**Cricetulus griseus I79_005867 (dynamin GTPase)**

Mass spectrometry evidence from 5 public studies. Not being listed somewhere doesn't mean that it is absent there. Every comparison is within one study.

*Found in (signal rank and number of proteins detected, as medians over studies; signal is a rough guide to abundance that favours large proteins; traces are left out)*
CHO-K1 cells | no. 930 of 4400 (3 studies, 350 to 1400)
CHO-K1GS cells | no. 1200 of 4700 (1 study)
V79 cells | no. 1100 of 2200 (1 study)

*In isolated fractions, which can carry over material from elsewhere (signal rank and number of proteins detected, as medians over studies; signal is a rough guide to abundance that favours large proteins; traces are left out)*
CHO cells, subcellular fractions pooled | no. 730 of 4600 (1 study)